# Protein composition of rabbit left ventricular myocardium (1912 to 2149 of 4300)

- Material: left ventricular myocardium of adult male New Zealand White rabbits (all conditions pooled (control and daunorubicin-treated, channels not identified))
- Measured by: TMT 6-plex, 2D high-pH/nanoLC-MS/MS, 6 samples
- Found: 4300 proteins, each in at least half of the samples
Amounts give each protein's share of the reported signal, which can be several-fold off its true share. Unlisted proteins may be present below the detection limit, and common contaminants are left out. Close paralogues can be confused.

1912. GOLPH3 – Golgi phosphoprotein 3: 81 ppm
1913. PTBP3 – Polypyrimidine tract binding protein 3: 80 ppm
1914. CD99L2 – CD99 molecule like 2: 80 ppm
1915. A0A5F9DHQ8 – Integrin-associated protein: 80 ppm
1916. CHCHD4 – Coiled-coil-helix-coiled-coil-helix domain containing 4: 80 ppm
1917. CCAR2 – Cell cycle and apoptosis regulator 2: 80 ppm
1918. NDRG1 – N-myc downstream-regulated gene 1 protein: 80 ppm
1919. ATP1B4 – Sodium/potassium-transporting ATPase subunit beta: 80 ppm
1920. CXADR – Uncharacterized protein: 80 ppm
1921. PEX14 – Peroxin-14: 80 ppm
1922. MT-ATP6 – ATP synthase F(0) complex subunit a: 80 ppm
1923. UBE3C – Ubiquitin protein ligase E3C: 80 ppm
1924. TOMM40 – Translocase of outer mitochondrial membrane 40: 80 ppm
1925. SMS – Spermine synthase: 80 ppm
1926. LOC127484606 – Cytochrome c oxidase subunit 7A2, mitochondrial: 79 ppm
1927. EIF4H – Eukaryotic translation initiation factor 4H: 79 ppm
1928. A0A5F9CKV2 – Arf-GAP domain-containing protein: 79 ppm
1929. PGAM5 – PGAM family member 5, mitochondrial serine/threonine protein phosphatase: 79 ppm
1930. A0A5F9CNX5 – P-type domain-containing protein: 79 ppm
1931. AFG1L – AFG1 like ATPase: 79 ppm
1932. ATP6V1F – V-type proton ATPase subunit F: 79 ppm
1933. KPNA6 – Importin subunit alpha: 79 ppm
1934. PAFAH1B3 – Platelet activating factor acetylhydrolase 1b catalytic subunit 3: 79 ppm
1935. A0A5F9DPQ6 – NAC-A/B domain-containing protein: 79 ppm
1936. NUDT12 – NAD-capped RNA hydrolase NUDT12: 79 ppm
1937. MRPL1 – Mitochondrial ribosomal protein L1: 79 ppm
1938. TIMM9 – Translocase of inner mitochondrial membrane 9: 79 ppm
1939. KPNA4 – Importin subunit alpha: 79 ppm
1940. NUCKS1 – Nuclear casein kinase and cyclin dependent kinase substrate 1: 79 ppm
1941. PLCL1 – Phosphoinositide phospholipase C: 79 ppm
1942. CTPS1 – CTP synthase: 78 ppm
1943. NUFIP2 – Nuclear FMR1 interacting protein 2: 78 ppm
1944. PVR – PVR cell adhesion molecule: 78 ppm
1945. G1TNF3 – UBC core domain-containing protein: 78 ppm
1946. MLF1 – Myeloid leukemia factor 1: 78 ppm
1947. ZNF326 – Zinc finger protein 326: 78 ppm
1948. MTFP1 – Mitochondrial 18 kDa protein: 78 ppm
1949. ENTPD1 – Ectonucleoside triphosphate diphosphohydrolase 1: 78 ppm
1950. MRPL46 – 39S ribosomal protein L46, mitochondrial: 77 ppm
1951. TMEM245 – Transmembrane protein 245: 77 ppm
1952. SSR1 – Translocon-associated protein subunit alpha: 77 ppm
1953. LGALS3 – Galectin-3: 77 ppm
1954. SLC45A2 – Solute carrier family 45 member 2: 77 ppm
1955. A0A5F9DDV3 – Malignant T-cell-amplified sequence: 77 ppm
1956. SF1 – Splicing factor 1: 77 ppm
1957. LOC127482780 – Solute carrier family 35 member A4: 77 ppm
1958. DHX15 – RNA helicase: 77 ppm
1959. FTL – Ferritin light chain: 77 ppm
1960. U3KM44 – CAP-ZIP_m domain-containing protein: 77 ppm
1961. P3H1 – Procollagen-proline 3-dioxygenase: 77 ppm
1962. MRPL13 – Mitochondrial ribosomal protein L13: 77 ppm
1963. A0A5F9C445 – Protein transport protein Sec61 subunit beta: 76 ppm
1964. PCYT1A – Phosphate cytidylyltransferase 1, choline, alpha: 76 ppm
1965. METAP2 – Methionine aminopeptidase 2: 76 ppm
1966. KANK3 – KN motif and ankyrin repeat domains 3: 76 ppm
1967. PSMB7 – Proteasome subunit beta: 76 ppm
1968. TMEM201 – Transmembrane protein 201: 76 ppm
1969. GCC2 – GRIP and coiled-coil domain containing 2: 76 ppm
1970. AKR7A3 – Aldo-keto reductase family 7 member A3: 76 ppm
1971. RPAP3 – RNA polymerase II associated protein 3: 76 ppm
1972. BUB3 – BUB3 mitotic checkpoint protein: 76 ppm
1973. UBAP2 – Ubiquitin associated protein 2: 76 ppm
1974. MYLK3 – Myosin light chain kinase 3: 75 ppm
1975. PPIH – Peptidyl-prolyl cis-trans isomerase: 75 ppm
1976. CHMP1B – Charged multivesicular body protein 1B: 75 ppm
1977. A0A5F9CFW9 – Asp-B-Hydro_N domain-containing protein: 75 ppm
1978. RPL36 – Large ribosomal subunit protein eL36: 75 ppm
1979. GALK2 – Galactokinase 2: 75 ppm
1980. ATP6V1D – V-type proton ATPase subunit D: 75 ppm
1981. ABLIM3 – Actin binding LIM protein family member 3: 75 ppm
1982. G1TXQ6 – ADP-ribosylation factor: 75 ppm
1983. ADH1 – Alcohol dehydrogenase 1: 75 ppm
1984. DCUN1D1 – DCN1-like protein: 75 ppm
1985. SEPTIN10 – Septin 10: 75 ppm
1986. ACTR1B – Actin related protein 1B: 75 ppm
1987. CDK5RAP3 – CDK5 regulatory subunit associated protein 3: 75 ppm
1988. SUSD2 – Sushi domain containing 2: 75 ppm
1989. SLC4A1 – Anion exchange protein: 74 ppm
1990. MAPK3 – Mitogen-activated protein kinase: 74 ppm
1991. GOLGA1 – Golgin A1: 74 ppm
1992. SYNE1 – Spectrin repeat containing nuclear envelope protein 1: 74 ppm
1993. A0A5F9D6B2 – Dynein_C domain-containing protein: 74 ppm
1994. TMEM11 – Transmembrane protein 11: 74 ppm
1995. G1TC38 – BolA-like protein 3: 74 ppm
1996. A0A5F9CWJ1 – Coiled-coil-helix-coiled-coil-helix domain-containing protein 7: 74 ppm
1997. FHL3 – Four and a half LIM domains 3: 74 ppm
1998. MTX1 – Metaxin 1: 74 ppm
1999. FKBP7 – Peptidylprolyl isomerase: 74 ppm
2000. MT-CYB – Cytochrome b: 74 ppm
2001. TMED5 – Transmembrane emp24 domain-containing protein 5: 74 ppm
2002. ENDOG – Endonuclease: 74 ppm
2003. IKBIP – IKBKB interacting protein: 74 ppm
2004. F5 – Coagulation factor V: 74 ppm
2005. CAV2 – Caveolin-2: 74 ppm
2006. NAAA – N-acylethanolamine-hydrolyzing acid amidase: 74 ppm
2007. OXSM – 3-oxoacyl-[acyl-carrier-protein] synthase, mitochondrial: 73 ppm
2008. G1SHY0 – Ig-like domain-containing protein: 73 ppm
2009. TRIP11 – Thyroid hormone receptor interactor 11: 73 ppm
2010. APEX1 – DNA-(apurinic or apyrimidinic site) endonuclease: 73 ppm
2011. G1T5H3 – Microtubule associated scaffold protein 2: 73 ppm
2012. G1TJN7 – Carnitine O-palmitoyltransferase: 73 ppm
2013. NOP56 – NOP56 ribonucleoprotein: 73 ppm
2014. GNG12 – Guanine nucleotide-binding protein subunit gamma: 73 ppm
2015. MYL9 – Myosin light chain 9: 73 ppm
2016. S100A13 – S100 calcium binding protein A13: 73 ppm
2017. CST3 – Cystatin-C: 73 ppm
2018. GLUL – Glutamine synthetase: 73 ppm
2019. G1TRV4 – 40S ribosomal protein S19: 73 ppm
2020. DENR – Density-regulated protein: 73 ppm
2021. XRCC6 – ATP-dependent DNA helicase 2 subunit 1: 73 ppm
2022. DHDH – Trans-1,2-dihydrobenzene-1,2-diol dehydrogenase: 73 ppm
2023. CD34 – CD34 molecule: 73 ppm
2024. ANTXR2 – Anthrax toxin receptor: 72 ppm
2025. COBL – Cordon-bleu WH2 repeat protein: 72 ppm
2026. XPO7 – Exportin 7: 72 ppm
2027. SETD7 – Histone-lysine N-methyltransferase SETD7: 72 ppm
2028. CDC42EP1 – CDC42 effector protein 1: 72 ppm
2029. G1T3X2 – Sin3A associated protein 18: 72 ppm
2030. ANKFY1 – Ankyrin repeat and FYVE domain containing 1: 72 ppm
2031. U3KNM5 – TACC_C domain-containing protein: 72 ppm
2032. TRIOBP – PH domain-containing protein: 72 ppm
2033. GCAT – Glycine C-acetyltransferase: 72 ppm
2034. MRPL43 – L51_S25_CI-B8 domain-containing protein: 72 ppm
2035. CLASP2 – Cytoplasmic linker associated protein 2: 72 ppm
2036. MYOF – Myoferlin: 72 ppm
2037. INSR – Tyrosine-protein kinase receptor: 72 ppm
2038. ACYP1 – Acylphosphatase: 72 ppm
2039. TOP1 – DNA topoisomerase I: 72 ppm
2040. A0A5F9C6L9 – Ras association (RalGDS/AF-6) and pleckstrin homology domains 1: 72 ppm
2041. TUT7 – Terminal uridylyl transferase 7: 72 ppm
2042. PLCH1 – Phosphoinositide phospholipase C: 72 ppm
2043. NAGA – Alpha-galactosidase: 72 ppm
2044. NAA10 – N(alpha)-acetyltransferase 10, NatA catalytic subunit: 71 ppm
2045. A0A5F9DHH6 – Phosphatidylinositol glycan anchor biosynthesis class T: 71 ppm
2046. A0A5F9DQ04 – Carn_acyltransf domain-containing protein: 71 ppm
2047. SRSF10 – Serine and arginine rich splicing factor 10: 71 ppm
2048. FCGRT – Fc fragment of IgG receptor and transporter: 71 ppm
2049. MRPL50 – 39S ribosomal protein L50, mitochondrial: 71 ppm
2050. HSPA12A – Heat shock protein family A (Hsp70) member 12A: 71 ppm
2051. ARPC4 – Actin-related protein 2/3 complex subunit 4: 71 ppm
2052. ABCB7 – ATP binding cassette subfamily B member 7: 71 ppm
2053. AS3MT – Arsenite methyltransferase: 71 ppm
2054. ZMPSTE24 – CAAX prenyl protease: 71 ppm
2055. UBE2H – Ubiquitin conjugating enzyme E2 H: 71 ppm
2056. TMED7 – GOLD domain-containing protein: 71 ppm
2057. CCAR1 – Cell division cycle and apoptosis regulator 1: 71 ppm
2058. NCK1 – Cytoplasmic protein: 71 ppm
2059. ADCY5 – Adenylate cyclase type 5: 71 ppm
2060. LIAS – Lipoyl synthase, mitochondrial: 71 ppm
2061. AKT2 – Non-specific serine/threonine protein kinase: 71 ppm
2062. NEDD8 – Ubiquitin-like protein NEDD8: 71 ppm
2063. RUFY3 – RUN and FYVE domain containing 3: 71 ppm
2064. MTA2 – Metastasis associated 1 family member 2: 71 ppm
2065. MAGED2 – MAGE family member D2: 71 ppm
2066. EEFSEC – Eukaryotic elongation factor, selenocysteine-tRNA specific: 70 ppm
2067. ARPC1B – Actin related protein 2/3 complex subunit 1B: 70 ppm
2068. RPLP2 – Large ribosomal subunit protein P2: 70 ppm
2069. PPM1G – Protein phosphatase, Mg2+/Mn2+ dependent 1G: 70 ppm
2070. ISG15 – ISG15 ubiquitin like modifier: 70 ppm
2071. LTBP1 – Latent transforming growth factor beta binding protein 1: 70 ppm
2072. RAB21 – Ras-related protein Rab-21: 70 ppm
2073. PHOSPHO1 – Phosphoethanolamine/phosphocholine phosphatase 1: 70 ppm
2074. TTC19 – Tetratricopeptide repeat domain 19: 70 ppm
2075. GNB1 – G protein subunit beta 1: 70 ppm
2076. FECH – Ferrochelatase: 70 ppm
2077. COA3 – Cytochrome c oxidase assembly factor 3: 70 ppm
2078. ARL3 – ADP ribosylation factor like GTPase 3: 70 ppm
2079. ZPR1 – ZPR1 zinc finger: 69 ppm
2080. PTRH2 – Aminoacyl-tRNA hydrolase: 69 ppm
2081. PFKP – ATP-dependent 6-phosphofructokinase, platelet type: 69 ppm
2082. ME1 – Malic enzyme: 69 ppm
2083. RABEP2 – Rab GTPase-binding effector protein 2: 69 ppm
2084. ADPRS – ADP-ribosylhydrolase like 2: 69 ppm
2085. GBF1 – Golgi brefeldin A resistant guanine nucleotide exchange factor 1: 69 ppm
2086. CTBP2 – C-terminal binding protein 2: 69 ppm
2087. C1R – Complement C1r: 69 ppm
2088. GPAA1 – Glycosylphosphatidylinositol anchor attachment 1: 69 ppm
2089. P23035 – Alpha-1-antiproteinase F: 69 ppm
2090. FAM98B – Family with sequence similarity 98 member B: 69 ppm
2091. ANKRD2 – Ankyrin repeat domain 2: 69 ppm
2092. PDXK – Pyridoxal kinase: 69 ppm
2093. TOMM34 – Translocase of outer mitochondrial membrane 34: 69 ppm
2094. TAX1BP3 – Tax1-binding protein 3: 69 ppm
2095. MRPL3 – Mitochondrial ribosomal protein L3: 69 ppm
2096. PCOLCE – Procollagen C-endopeptidase enhancer: 69 ppm
2097. OCIAD2 – OCIA domain containing 2: 69 ppm
2098. ENPP1 – Uncharacterized protein: 69 ppm
2099. SH3BGRL3 – SH3 domain binding glutamate rich protein like 3: 69 ppm
2100. DBN1 – Drebrin 1: 68 ppm
2101. GMFB – Glia maturation factor: 68 ppm
2102. SART3 – Spliceosome associated factor 3, U4/U6 recycling protein: 68 ppm
2103. SCRN1 – Secernin 1: 68 ppm
2104. G1SK49 – Secretory carrier-associated membrane protein: 68 ppm
2105. PHGDH – D-3-phosphoglycerate dehydrogenase: 68 ppm
2106. UBXN4 – UBX domain protein 4: 68 ppm
2107. NUDCD2 – NudC domain containing 2: 68 ppm
2108. G1SMU8 – Prefoldin subunit 4: 68 ppm
2109. PPP1R8 – Protein phosphatase 1 regulatory subunit 8: 68 ppm
2110. G1U159 – Beta_elim_lyase domain-containing protein: 68 ppm
2111. YAP1 – Yes associated protein 1: 68 ppm
2112. G1T198 – Protein kinase domain-containing protein: 68 ppm
2113. RRM1 – Ribonucleoside-diphosphate reductase: 67 ppm
2114. SON – SON DNA binding protein: 67 ppm
2115. GPX7 – Glutathione peroxidase: 67 ppm
2116. HOMER1 – Homer scaffold protein 1: 67 ppm
2117. AKAP6 – A-kinase anchoring protein 6: 67 ppm
2118. KIAA1217 – KIAA1217: 67 ppm
2119. HCCS – Cytochrome c heme lyase: 67 ppm
2120. UGDH – UDP-glucose 6-dehydrogenase: 67 ppm
2121. RALY – RALY heterogeneous nuclear ribonucleoprotein: 67 ppm
2122. TXNDC12 – Thioredoxin domain-containing protein 12: 67 ppm
2123. DCTN4 – Dynactin subunit 4: 67 ppm
2124. DYNLL1 – Dynein light chain 1, cytoplasmic: 67 ppm
2125. RAP1A – RAP1A, member of RAS oncogene family: 66 ppm
2126. TOM1L2 – Target of myb1 like 2 membrane trafficking protein: 66 ppm
2127. MBLAC2 – Metallo-beta-lactamase domain containing 2: 66 ppm
2128. MRPL2 – Mitochondrial ribosomal protein L2: 66 ppm
2129. ERLIN1 – ER lipid raft associated 1: 66 ppm
2130. PDLIM3 – PDZ and LIM domain 3: 66 ppm
2131. PRKCA – Protein kinase C alpha type: 66 ppm
2132. AIFM2 – Apoptosis inducing factor mitochondria associated 2: 66 ppm
2133. TOMM20 – Translocase of outer mitochondrial membrane 20: 66 ppm
2134. MRPL40 – Mitochondrial ribosomal protein L40: 66 ppm
2135. ADCY9 – Adenylate cyclase 9: 66 ppm
2136. A0A5F9DNQ1 – Calponin-homology (CH) domain-containing protein: 66 ppm
2137. PSME3 – Proteasome activator subunit 3: 65 ppm
2138. A0A5F9CH62 – Fascin-like domain-containing protein: 65 ppm
2139. SRRM2 – Serine/arginine repetitive matrix 2: 65 ppm
2140. PPP1CA – Serine/threonine-protein phosphatase PP1-alpha catalytic subunit: 65 ppm
2141. GPT2 – Glutamic--pyruvic transaminase 2: 65 ppm
2142. ACACB – Acetyl-CoA carboxylase: 65 ppm
2143. CNTNAP2 – 4.1m domain-containing protein: 65 ppm
2144. CSNK2B – Casein kinase II subunit beta: 65 ppm
2145. RAB12 – RAB12, member RAS oncogene family: 65 ppm
2146. G1TJ19 – CHCH domain-containing protein: 65 ppm
2147. SCFD1 – Sec1 family domain containing 1: 65 ppm
2148. VAT1L – Vesicle amine transport 1 like: 65 ppm
2149. DIP2C – Disco interacting protein 2 homolog C: 65 ppm